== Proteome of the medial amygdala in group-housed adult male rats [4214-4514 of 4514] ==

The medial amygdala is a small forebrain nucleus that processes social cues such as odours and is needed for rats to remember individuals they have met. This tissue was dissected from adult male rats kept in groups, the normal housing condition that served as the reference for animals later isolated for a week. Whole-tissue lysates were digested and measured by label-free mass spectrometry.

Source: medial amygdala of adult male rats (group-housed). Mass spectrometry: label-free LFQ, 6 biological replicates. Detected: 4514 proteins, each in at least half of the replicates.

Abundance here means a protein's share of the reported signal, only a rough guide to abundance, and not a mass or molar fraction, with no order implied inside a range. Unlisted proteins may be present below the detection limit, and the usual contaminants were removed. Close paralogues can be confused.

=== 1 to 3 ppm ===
- Acap3
- Acot8
- Adam17
- Adnp
- Afm
- Agps
- Ahnak2
- Akap17a
- Aldh16a1
- Aldh1a1
- Als2
- Ap3b1
- Apoh
- Arhgap12
- Arhgap6
- Babam1
- Bace1
- Bcl7c
- Cacng2
- Cacng4
- Cbr4
- Ccdc43
- Ccdc91
- Cdk9
- Clec2l
- Clip3
- Clstn3
- Cmc4
- Cmtm4
- Cnot4
- Cnst
- Col1a2
- Commd10
- Cptp
- Crhbp
- Ctif
- Cul9
- Dab1
- Dcxr
- Dennd4b
- Depdc5
- Dhx29
- Dmac2l
- Dusp12
- Eif1a
- Eif4e2
- Fam107a
- Fam168a
- Fam3c
- Fermt3
- Gar1
- Gas2l1
- Gkap1
- Glrx2
- Golga7
- Hdac4
- Htatip2
- Hydin
- Igbp1
- Igsf9b
- Itgb2
- Kdsr
- Ksr2
- Lias
- LOC100909750
- Lrrc49
- Lrrtm3
- Luc7l
- Luzp1
- Lyrm4
- Map3k10
- Map4k4
- Matn4
- Mia2
- Mkln1
- Mrpl44
- Mrps26
- Mrps7
- Mvp
- Nectin2
- Nhlrc2
- Nkiras1
- Nmd3
- Nr3c1
- Nrbp2
- Nrgn
- Nsdhl
- Nt5c1a
- Nudt18
- Nup85
- Nyap2
- Ogfrl1
- Ophn1
- Osbp2
- Pde4dip
- Phkg1
- Pik3ca
- Pip5k1b
- Plcb3
- Plekho2
- Plxdc2
- Porcn
- Ppp3cc
- Prelp
- Prkn
- Psmb9
- Ptcd3
- Ptrh2
- Rab28
- Rabl2
- Rbck1
- Rdh13
- Rfx2
- Rhof
- Rnf111
- Rps6ka1
- Scaf4
- Scly
- Selenof
- Sh2d3c
- Sharpin
- Siae
- Slc12a9
- Slc25a44
- Slc35f6
- Slco1c1
- Snx18
- Snx7
- Spock1
- Spta1
- Ssu72
- Stam2
- Stim2
- Strada
- Tbc1d22a
- Tbc1d23
- Tbc1d9b
- Tdrd7
- Thbs1
- Timmdc1
- Tmem201
- Tnrc6b
- Trmu
- Ttpal
- Tut4
- Ube2j1
- Unc80
- Vps37b
- Wdr12
- Xrn2
- Zfp330
- Zfp428
- Zfyve19

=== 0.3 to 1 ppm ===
- A0A0G2JSV6
- A2m
- Ago1
- Akap8l
- Amot
- Arih2
- Armh3
- Arpp21
- Bola1
- Bpnt2
- C1qb
- Cacna1c
- Cd2bp2
- Cdk5r2
- Chd5
- Clcc1
- Cnot10
- Cog1
- Cpeb4
- Crlf3
- Cstf3
- Ddx21
- Dennd1a
- Dgka
- Dgkd
- Dusp15
- Dut
- Eif4enif1
- Ephb2
- Fhl2
- Fip1l1
- Gab1
- Gan
- Garnl3
- Gtf2a1
- Hnmt
- Il1rap
- Inpp4b
- Ints3
- Ipo11
- Iqgap1
- Irf2bpl
- Islr2
- Itpkb
- Kif3c
- Klhdc4
- Ksr1
- Lbr
- Lgi4
- Luzp2
- Maged2
- Map1
- Mef2c
- Mrpl1
- Nectin3
- Nol3
- Ntaq1
- Nup153
- Nup37
- Nup50
- Ogfod1
- Os9
- Osbpl9
- Otof
- Otulin
- Palld
- Pelp1
- Pex1
- Phf14
- Phldb1
- Pkn1
- Plekha1
- Polr2m
- Prpf40b
- Psd3
- Ptrhd1
- Rapgef6
- Rpa1
- Rsf1
- Rsrc2
- Rtn4r
- Samd4b
- Sap18
- Scrib
- Selenot
- Slc43a2
- Slc4a7
- Slc8a3
- Slco1a4
- Smpd2
- Smyd2
- Snx32
- Sorcs1
- Srek1
- St8sia3
- Stk4
- Strbp
- Tceal5
- Tecpr2
- Tle3/Tle4
- Tmem240
- Tmem266
- Tpgs2
- Trmt1
- Ttc5
- Tuba1c
- Ubl3
- Ubl7
- Ubxn7
- Unc13c
- Vldlr
- Vps37c
- Wdr91
- Wls
- Wnk3
- Xrn1
- Yy1
- Zfp326

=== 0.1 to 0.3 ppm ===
- Adra2a
- Arhgef17
- Cdkn2aip
- Cds1
- Cend1
- Csrp2
- Gna14
- Gprasp2
- Hecw1
- Irf2bp2
- Kcnq3
- Kifc2
- Mdk
- Mgrn1
- Nkrf
- Nucks1
- Nup160
- Ppil2
- Rabep2
- Scaf11
- Sesn3
- Smg7
- Tbc1d1
- Zbp1

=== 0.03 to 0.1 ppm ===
- Caskin2
- Cys1
- Epha7
- Kdelr1/Kdelr2

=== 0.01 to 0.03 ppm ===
- Dpm3
- Rgs19